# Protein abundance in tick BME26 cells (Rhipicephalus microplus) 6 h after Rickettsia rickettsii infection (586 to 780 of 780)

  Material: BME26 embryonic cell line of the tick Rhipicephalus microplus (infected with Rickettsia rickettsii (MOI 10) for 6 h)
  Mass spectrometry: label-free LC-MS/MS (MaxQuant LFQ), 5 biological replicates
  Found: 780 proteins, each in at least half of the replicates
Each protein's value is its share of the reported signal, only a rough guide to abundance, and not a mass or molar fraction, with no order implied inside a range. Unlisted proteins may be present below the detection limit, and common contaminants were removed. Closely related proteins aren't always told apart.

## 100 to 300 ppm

| gene or accession | description |
| --- | --- |
| BmE26USP-1441ExtractedCDS[Rhipicephalusm | Hypothetical protein - probable fragment |
| BmE26USP-23319ExtractedCDS[Rhipicephalus | atp-dependent lon protease atp-dependent lon protease |
| BmE26USP-23322ExtractedCDS[Rhipicephalus | copper chaperone atox1 copper chaperone atox1 |
| BmE26USP-25610ExtractedCDS[Rhipicephalus | LIM and SH3 domain protein F42H10.3 - striated muscle dense body - metal ion binding - cell junction - zinc ion binding - biological_process - |
| BmE26USP-25785ExtractedCDS[Rhipicephalus | downstream of receptor kinase - probable fragment |
| BmE26USP-26229ExtractedCDS[Rhipicephalus | GTP-binding ADP-ribosylation factor-like protein ARL1 |
| BmE26USP-2675ExtractedCDS[Rhipicephalusm | 26S proteasome regulatory complex ATPase RPT1 |
| BmE26USP-27094ExtractedCDS[Rhipicephalus | Rho guanine nucleotide exchange factor CDEP |
| BmE26USP-2770ExtractedCDS[Rhipicephalusm | Trypsin |
| BmE26USP-2866ExtractedCDS[Rhipicephalusm | tick transposon partial - probable fragment |
| BmE26USP-2996ExtractedCDS[Rhipicephalusm | microtubule-associated protein partial - probable fragment |
| BmE26USP-3623ExtractedCDS[Rhipicephalusm | Beta tubulin - probable fragment |
| BmE26USP-4202ExtractedCDS[Rhipicephalusm | heparan sulfate proteoglycan 2 partial - probable fragment |
| BmE26USP-4204ExtractedCDS[Rhipicephalusm | transcription factor protein Ciona intestinalis - 13 NetOglyc sites |
| BmE26USP-4225ExtractedCDS[Rhipicephalusm | receptor-mediated endocytosis |
| BmE26USP-4340ExtractedCDS[Rhipicephalusm | 60S ribosomal protein L18A |
| BmE26USP-4662ExtractedCDS[Rhipicephalusm | Small Nuclear ribonucleoprotein G |
| BmE26USP-48631ExtractedCDS[Rhipicephalus | NADH-ubiquinone oxidoreductase NDUFS3/30 kDa subunit - probable fragment |
| BmE26USP-48747ExtractedCDS[Rhipicephalus | Inorganic pyrophosphatase/Nucleosome remodeling factor subunit NURF38 - probable fragment |
| BmE26USP-48875ExtractedCDS[Rhipicephalus | 39s ribosomal protein l21 |
| BmE26USP-58511ExtractedCDS[Rhipicephalus | Unknown product |
| BmE26USP-59044ExtractedCDS[Rhipicephalus | cAMP-dependent protein kinase types I and II regulatory subunit - probable fragment |
| BmE26USP-60647ExtractedCDS[Rhipicephalus | Unknown product |
| BmE26USP-60699ExtractedCDS[Rhipicephalus | Unknown product |
| BmE26USP-60836ExtractedCDS[Rhipicephalus | Cytosolic sorting protein GGA2/TOM1 - probable fragment - 15 NetOglyc sites |
| BmE26USP-61286ExtractedCDS[Rhipicephalus | Ras suppressor protein (contains leucine-rich repeats) |
| BmE26USP-61537ExtractedCDS[Rhipicephalus | Glyoxalase |
| BmE26USP-62041ExtractedCDS[Rhipicephalus | Glycerol-3-phosphate dehydrogenase |
| BmE26USP-62548ExtractedCDS[Rhipicephalus | Vesicle coat complex COPI beta subunit |
| BmE26USP-62910ExtractedCDS[Rhipicephalus | 26S proteasome regulatory complex subunit RPN6/PSMD11 |
| BmE26USP-62924ExtractedCDS[Rhipicephalus | Nuclear helicase MOP-3/SNO (DEAD-box superfamily) |
| BmE26USP-63502ExtractedCDS[Rhipicephalus | Vacuolar assembly/sorting protein DID4 |
| BmE26USP-64386ExtractedCDS[Rhipicephalus | Protein required for fusion of vesicles in vesicular transport alpha-SNAP |
| BmE26USP-64620ExtractedCDS[Rhipicephalus | Esterases and lipases - probable fragment |
| BmE26USP-64825ExtractedCDS[Rhipicephalus | miple - heparin binding - extracellular region - growth factor - biological_process - signalP detected |
| BmE26USP-65030ExtractedCDS[Rhipicephalus | calcium-dependent cysteine protease |
| BmE26USP-65203ExtractedCDS[Rhipicephalus | costamere - negative regulation of translation - polysome - nucleus - mRNA 3'-UTR binding - G-quadruplex RNA binding |
| BmE26USP-66040ExtractedCDS[Rhipicephalus | 26S proteasome regulatory complex ATPase RPT6 |
| BmE26USP-66397ExtractedCDS[Rhipicephalus | Ras homology family |
| BmE26USP-66763ExtractedCDS[Rhipicephalus | Splicing factor U2AF large subunit (RRM superfamily) - probable fragment - Membrane anchor detected |
| BmE26USP-672ExtractedCDS[Rhipicephalusmi | Copine |
| BmE26USP-67413ExtractedCDS[Rhipicephalus | Ornithine aminotransferase - signalP detected |
| BmE26USP-67718ExtractedCDS[Rhipicephalus | Mitochondrial inner membrane protein (mitofilin) |
| BmE26USP-67891ExtractedCDS[Rhipicephalus | 26S proteasome regulatory complex subunit RPN7/PSMD6 |
| BmE26USP-67995ExtractedCDS[Rhipicephalus | DnaJ homolog subfamily C member 5 - clathrin-sculpted gamma-aminobutyric acid transport vesicle membrane - negative regulation of neuron apoptotic |
| BmE26USP-68386ExtractedCDS[Rhipicephalus | Predicted E3 ubiquitin ligase - signalP detected |
| BmE26USP-68597ExtractedCDS[Rhipicephalus | eukaryotic translation initiation factor 3 subunit 2 beta protein |
| BmE26USP-68621ExtractedCDS[Rhipicephalus | b-cell receptor-associated protein - signalP detected |
| BmE26USP-68829ExtractedCDS[Rhipicephalus | Vesicle coat complex COPII subunit SEC13 |
| BmE26USP-70123ExtractedCDS[Rhipicephalus | regulation of transcription DNA-templated - nucleolus |
| BmE26USP-70146ExtractedCDS[Rhipicephalus | elongation factor 2 |
| BmE26USP-70368ExtractedCDS[Rhipicephalus | cullin associated and neddylation disassociated 1 - positive regulation of RNA polymerase II transcriptional preinitiation complex assembly - |
| BmE26USP-70700ExtractedCDS[Rhipicephalus | dUTPase - probable fragment |
| BmE26USP-73542ExtractedCDS[Rhipicephalus | ATP-dependent RNA helicase - probable fragment |
| BmE26USP-74631ExtractedCDS[Rhipicephalus | safb-like transcription modulator partial - 28 NetOglyc sites |
| BmE26USP-74772ExtractedCDS[Rhipicephalus | protein arginine methyltransferase 1 - transferase - histone H4-R3 methylation - arginine N-methyltransferase - convergent extension involved in |
| BmE26USP-75469ExtractedCDS[Rhipicephalus | Karyopherin (importin) alpha |
| BmE26USP-75953ExtractedCDS[Rhipicephalus | Endocytosis/signaling protein EHD1 |
| BmE26USP-76046ExtractedCDS[Rhipicephalus | Enoyl-CoA isomerase |
| BmE26USP-760ExtractedCDS[Rhipicephalusmi | dsRNA-activated protein kinase inhibitor P58 contains TPR and DnaJ - probable fragment |
| BmE26USP-76224ExtractedCDS[Rhipicephalus | translation initiation factor eIF3 p35 subunit |
| BmE26USP-76444ExtractedCDS[Rhipicephalus | Acetyl-CoA carboxylase - probable fragment |
| BmE26USP-76789ExtractedCDS[Rhipicephalus | Predicted quinone oxidoreductase |
| BmE26USP-76811ExtractedCDS[Rhipicephalus | Unknown product |
| BmE26USP-77127ExtractedCDS[Rhipicephalus | striated muscle cell differentiation - regulation of long-term neuronal synaptic plasticity - negative regulation of neuron |
| BmE26USP-77728ExtractedCDS[Rhipicephalus | 26S proteasome regulatory complex ATPase RPT2 |
| BmE26USP-77926ExtractedCDS[Rhipicephalus | Hypothetical protein |
| BmE26USP-77975ExtractedCDS[Rhipicephalus | Methyltransferases |
| BmE26USP-78162ExtractedCDS[Rhipicephalus | chaperonin chaperonin |
| BmE26USP-78480ExtractedCDS[Rhipicephalus | heat shock-related protein |
| BmE26USP-7849ExtractedCDS[Rhipicephalusm | eukaryotic translation initiation factor |
| BmE26USP-SigP-3855SigPeptidesequence[Rhi | Mitochondrial phosphate carrier protein |
| BmE26USP-SigP-69018SigPeptidesequence[Rh |  |
| BmE26USP-SigP-75766SigPeptidesequence[Rh | mediator of RNA polymerase II transcription subunit 12-like - signalP detected |

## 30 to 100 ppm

| gene or accession | name |
| --- | --- |
| BmE26USP-2286ExtractedCDS[Rhipicephalusm | ribosomal protein S24 |
| BmE26USP-23062ExtractedCDS[Rhipicephalus | chloride channel protein |
| BmE26USP-23291ExtractedCDS[Rhipicephalus | Alcohol dehydrogenase class III |
| BmE26USP-23354ExtractedCDS[Rhipicephalus | Hexokinase |
| BmE26USP-26000ExtractedCDS[Rhipicephalus | Ribosome biogenesis protein - Nop58p/Nop5p |
| BmE26USP-26191ExtractedCDS[Rhipicephalus | protein tyrosine kinase - signalP detected |
| BmE26USP-26691ExtractedCDS[Rhipicephalus | Apurinic/apyrimidinic endonuclease |
| BmE26USP-2688ExtractedCDS[Rhipicephalusm | GDP dissociation inhibitor - microtubule associated complex - protein transport - Rab GDP-dissociation inhibitor - synaptic vesicle - |
| BmE26USP-3222ExtractedCDS[Rhipicephalusm | Gamma-glutamyl hydrolase - signalP detected |
| BmE26USP-3798ExtractedCDS[Rhipicephalusm | Chromatin remodeling complex WSTF-ISWI small subunit - probable fragment |
| BmE26USP-42418ExtractedCDS[Rhipicephalus | Unknown product |
| BmE26USP-4284ExtractedCDS[Rhipicephalusm | Glycolate oxidase - signalP detected |
| BmE26USP-436ExtractedCDS[Rhipicephalusmi | sulfotransferase |
| BmE26USP-4373ExtractedCDS[Rhipicephalusm | 40S ribosomal protein S23 |
| BmE26USP-4731ExtractedCDS[Rhipicephalusm | Dihydrolipoamide dehydrogenase - probable fragment |
| BmE26USP-4732ExtractedCDS[Rhipicephalusm | Dihydrolipoamide dehydrogenase - probable fragment |
| BmE26USP-4793ExtractedCDS[Rhipicephalusm | 40S ribosomal protein S15 |
| BmE26USP-48760ExtractedCDS[Rhipicephalus | Metalloexopeptidases |
| BmE26USP-48817ExtractedCDS[Rhipicephalus | Vacuolar sorting protein VPS1 dynamin |
| BmE26USP-4946ExtractedCDS[Rhipicephalusm | Isocitrate dehydrogenase alpha subunit |
| BmE26USP-5096ExtractedCDS[Rhipicephalusm | Vesicle coat complex COPI gamma subunit |
| BmE26USP-51823ExtractedCDS[Rhipicephalus | abc transporter c family member - probable fragment |
| BmE26USP-5191ExtractedCDS[Rhipicephalusm | rna polymerase i transcription factor uaf |
| BmE26USP-5339ExtractedCDS[Rhipicephalusm | Hydroxysteroid 17-beta dehydrogenase 11 - signalP detected |
| BmE26USP-5443ExtractedCDS[Rhipicephalusm | molecular chaperone dnaj superfamily |
| BmE26USP-55655ExtractedCDS[Rhipicephalus | protoporphyrinogen oxidase partial - probable fragment |
| BmE26USP-58818ExtractedCDS[Rhipicephalus | Predicted dehydrogenase |
| BmE26USP-58939ExtractedCDS[Rhipicephalus | Acetylcholinesterase/Butyrylcholinesterase - signalP detected |
| BmE26USP-60760ExtractedCDS[Rhipicephalus | secreted peptide precursor partial |
| BmE26USP-60859ExtractedCDS[Rhipicephalus | positive regulation of I-kappaB kinase/NF-kappaB signaling - signal transducer - 18 NetOglyc sites |
| BmE26USP-60944ExtractedCDS[Rhipicephalus | Fibroblast growth factor receptor 3 - probable fragment |
| BmE26USP-61261ExtractedCDS[Rhipicephalus | Unknown product |
| BmE26USP-61368ExtractedCDS[Rhipicephalus | hypothetical protein |
| BmE26USP-61451ExtractedCDS[Rhipicephalus | Translocase of outer mitochondrial membrane complex subunit TOM40 |
| BmE26USP-61464ExtractedCDS[Rhipicephalus | 26S proteasome regulatory complex ATPase RPT5 |
| BmE26USP-61820ExtractedCDS[Rhipicephalus | Predicted Ca2+-dependent phospholipid-binding protein |
| BmE26USP-61997ExtractedCDS[Rhipicephalus | molecular chaperone dnaj superfamily |
| BmE26USP-62673ExtractedCDS[Rhipicephalus | similar to dipeptidylpeptidase 3 |
| BmE26USP-62871ExtractedCDS[Rhipicephalus | Unknown product |
| BmE26USP-63159ExtractedCDS[Rhipicephalus | Vesicle coat complex AP-1 gamma subunit |
| BmE26USP-63254ExtractedCDS[Rhipicephalus | RNA-binding protein with serine-rich domain 1 - ASAP complex - negative regulation of mRNA splicing - probable fragment - 36 NetOglyc sites |
| BmE26USP-63478ExtractedCDS[Rhipicephalus | ubiquitin-protein ligase - protein ubiquitination - zinc ion binding |
| BmE26USP-63527ExtractedCDS[Rhipicephalus | Myotrophin and similar |
| BmE26USP-64008ExtractedCDS[Rhipicephalus | apoptotic chromatin condensation inducer in the nucleus - signalP detected |
| BmE26USP-64711ExtractedCDS[Rhipicephalus | Protein containing the FAD binding domain |
| BmE26USP-64749ExtractedCDS[Rhipicephalus | late endosomal/lysosomal adaptor |
| BmE26USP-64808ExtractedCDS[Rhipicephalus | mitochondrial processing peptidase alpha subunit protein |
| BmE26USP-65036ExtractedCDS[Rhipicephalus | tick transposon - probable fragment |
| BmE26USP-65277ExtractedCDS[Rhipicephalus | alternative splicing factor |
| BmE26USP-65320ExtractedCDS[Rhipicephalus | FKBP-type peptidyl-prolyl cis-trans isomerase - signalP detected |
| BmE26USP-65354ExtractedCDS[Rhipicephalus | translation initiation factor 5b eif-5b - Membrane anchor detected - 20 NetOglyc sites |
| BmE26USP-65471ExtractedCDS[Rhipicephalus | E3 ubiquitin-protein ligase MIB2-like - probable fragment |
| BmE26USP-65669ExtractedCDS[Rhipicephalus | alternative splicing factor srp55/b52/srp75 rrm superfamily |
| BmE26USP-65718ExtractedCDS[Rhipicephalus | chloride intracellular channel 6-like protein |
| BmE26USP-65733ExtractedCDS[Rhipicephalus | Tetraspanin-33 - probable fragment |
| BmE26USP-65869ExtractedCDS[Rhipicephalus | Glycerol-3-phosphate dehydrogenase/dihydroxyacetone 3-phosphate reductase - probable fragment |
| BmE26USP-65928ExtractedCDS[Rhipicephalus | alternative splicing factor SRp55/B52/SRp75 - 26 NetOglyc sites |
| BmE26USP-66253ExtractedCDS[Rhipicephalus | nucleolar gtpase/atpase |
| BmE26USP-66528ExtractedCDS[Rhipicephalus | Fructose-16-bisphosphatase |
| BmE26USP-665ExtractedCDS[Rhipicephalusmi | RNA-directed RNA polymerase QDE-1 required for posttranscriptional gene silencing and RNA interference - probable fragment |
| BmE26USP-67136ExtractedCDS[Rhipicephalus | oligopeptidase |
| BmE26USP-67447ExtractedCDS[Rhipicephalus | Zinc finger matrin-type protein 5 - RNA splicing - zinc ion binding - mRNA processing - cytoplasm - U12-type spliceosomal complex |
| BmE26USP-68077ExtractedCDS[Rhipicephalus | lyase partial |
| BmE26USP-68276ExtractedCDS[Rhipicephalus | innexin inx2-like protein |
| BmE26USP-68379ExtractedCDS[Rhipicephalus | Protein tyrosine kinase 9/actin monomer-binding protein |
| BmE26USP-69335ExtractedCDS[Rhipicephalus | Septins (P-loop GTPases) |
| BmE26USP-69448ExtractedCDS[Rhipicephalus | zinc carboxypeptidase partial - signalP detected |
| BmE26USP-69729ExtractedCDS[Rhipicephalus | Cysteine synthase |
| BmE26USP-70032ExtractedCDS[Rhipicephalus | Translation elongation factor EF-1 alpha/Tu - probable fragment |
| BmE26USP-70300ExtractedCDS[Rhipicephalus | 26S proteasome regulatory complex subunit RPN5/PSMD12 |
| BmE26USP-70661ExtractedCDS[Rhipicephalus | Translation initiation factor 4F ribosome/mRNA-bridging subunit (eIF-4G) - probable fragment - 29 NetOglyc sites |
| BmE26USP-70667ExtractedCDS[Rhipicephalus | Clathrin coat dissociation kinase GAK/PTEN/Auxilin - probable fragment |
| BmE26USP-70724ExtractedCDS[Rhipicephalus | golgi integral membrane protein 4 |
| BmE26USP-70999ExtractedCDS[Rhipicephalus | Glutaredoxin-related protein - probable fragment |
| BmE26USP-72524ExtractedCDS[Rhipicephalus | ubiquinone oxidoreductase NDUFV1/51kDa subunit |
| BmE26USP-72820ExtractedCDS[Rhipicephalus | Glyoxylase - probable fragment |
| BmE26USP-73147ExtractedCDS[Rhipicephalus | Dihydrolipoamide dehydrogenase |
| BmE26USP-73445ExtractedCDS[Rhipicephalus | molecular chaperone of the grpe family partial - probable fragment |
| BmE26USP-73493ExtractedCDS[Rhipicephalus | Membrane coat complex Retromer subunit VPS26 |
| BmE26USP-73494ExtractedCDS[Rhipicephalus | Glyoxalase |
| BmE26USP-73580ExtractedCDS[Rhipicephalus | allene oxide synthase-lipoxygenase protein-like |
| BmE26USP-73725ExtractedCDS[Rhipicephalus | 39s ribosomal protein l41 mitochondrial |
| BmE26USP-73738ExtractedCDS[Rhipicephalus | tetraspanin family integral membrane protein partial - Membrane anchor detected |
| BmE26USP-73770ExtractedCDS[Rhipicephalus | Ribonucleotide reductase beta subunit - probable fragment |
| BmE26USP-73960ExtractedCDS[Rhipicephalus | Unknown product |
| BmE26USP-74441ExtractedCDS[Rhipicephalus | Small nuclear ribonucleoprotein E |
| BmE26USP-74743ExtractedCDS[Rhipicephalus | Hypothetical protein |
| BmE26USP-74890ExtractedCDS[Rhipicephalus | 20S proteasome regulatory subunit beta type PSMB3/PUP3 |
| BmE26USP-75091ExtractedCDS[Rhipicephalus | adhesion regulating molecule - 22 NetOglyc sites |
| BmE26USP-75280ExtractedCDS[Rhipicephalus | Golgi apparatus protein (cysteine-rich fibroblast growth factor receptor) - probable fragment |
| BmE26USP-75388ExtractedCDS[Rhipicephalus | Phosphoserine aminotransferase |
| BmE26USP-75557ExtractedCDS[Rhipicephalus | 20S proteasome regulatory subunit alpha type PSMA2/PRE8 |
| BmE26USP-75674ExtractedCDS[Rhipicephalus | eukaryotic translation initiation factor 3 theta subunit protein |
| BmE26USP-75956ExtractedCDS[Rhipicephalus | conserved hypothetical protein |
| BmE26USP-76240ExtractedCDS[Rhipicephalus | regulator of chromosome condensation 1 - nucleolus - spindle assembly - histone binding - nuclear membrane - nucleosomal DNA binding - regulation of |
| BmE26USP-76251ExtractedCDS[Rhipicephalus | Sorting nexin SNX6/TFAF2 contains PX domain |
| BmE26USP-76915ExtractedCDS[Rhipicephalus | F-actin capping protein beta subunit |
| BmE26USP-76918ExtractedCDS[Rhipicephalus | small nuclear ribonucleoprotein polypeptide C-like - U2-type prespliceosome - protein homodimerization - U1 snRNA binding - Cajal body - zinc ion |
| BmE26USP-77627ExtractedCDS[Rhipicephalus | Hypothetical protein - probable fragment |
| BmE26USP-78149ExtractedCDS[Rhipicephalus | lysosomal-associated transmembrane protein Ixodes scapularis - Membrane anchor detected |
| BmE26USP-78308ExtractedCDS[Rhipicephalus | Peptide exporter ABC superfamily - probable fragment |
| BmE26USP-972ExtractedCDS[Rhipicephalusmi | Unknown product |
| BmE26USP-SigP-1862SigPeptidesequence[Rhi | hypothetical secreted protein precursor |
| BmE26USP-SigP-61301SigPeptidesequence[Rh | Enoyl-CoA hydratase/isomerase - probable fragment - signalP detected |
| BmE26USP-SigP-61894SigPeptidesequence[Rh | thimet oligopeptidase |

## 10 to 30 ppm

| gene or accession | protein name |
| --- | --- |
| BmE26USP-149ExtractedCDS[Rhipicephalusmi | muscle-specific protein partial - 19 NetOglyc sites |
| BmE26USP-150ExtractedCDS[Rhipicephalusmi | DNA/RNA helicase MER3/SLH1 DEAD-box superfamily - probable fragment |
| BmE26USP-25468ExtractedCDS[Rhipicephalus | secreted cystatin - signalP detected |
| BmE26USP-3369ExtractedCDS[Rhipicephalusm | RNA polymerase III transcription factor (TF)IIIC subunit |
| BmE26USP-3711ExtractedCDS[Rhipicephalusm | c-Mpl binding protein contains La domain - probable fragment - 14 NetOglyc sites |
| BmE26USP-4811ExtractedCDS[Rhipicephalusm | Carbon-nitrogen hydrolase |
| BmE26USP-63674ExtractedCDS[Rhipicephalus | eukaryotic translation initiation factor 3 subunit m partial |
| BmE26USP-65079ExtractedCDS[Rhipicephalus | Deoxyribonuclease II - signalP detected |
| BmE26USP-67325ExtractedCDS[Rhipicephalus | Unknown product |
| BmE26USP-71656ExtractedCDS[Rhipicephalus | pseudouridine-5'-phosphate glycosidase partial |
| BmE26USP-75430ExtractedCDS[Rhipicephalus | Protein Nlrc3-ps1 - negative regulation of NF-kappaB transcription factor - I-kappaB kinase/NF-kappaB signaling - cytoplasm - ATP binding - |
| BmE26USP-78558ExtractedCDS[Rhipicephalus | Predicted RNA-binding protein with PUA domain |
| BmE26USP-SigP-61341SigPeptidesequence[Rh | dnaj domain prokaryotic heat shock protein - signalP detected |

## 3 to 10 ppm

| gene or accession | protein name |
| --- | --- |
| BmE26USP-64410ExtractedCDS[Rhipicephalus | sulfotransferase partial |
| BmE26USP-70151ExtractedCDS[Rhipicephalus | e3 ubiquitin-protein ligase ttc3 partial - probable fragment |
| BmE26USP-77501ExtractedCDS[Rhipicephalus | secreted protein partial |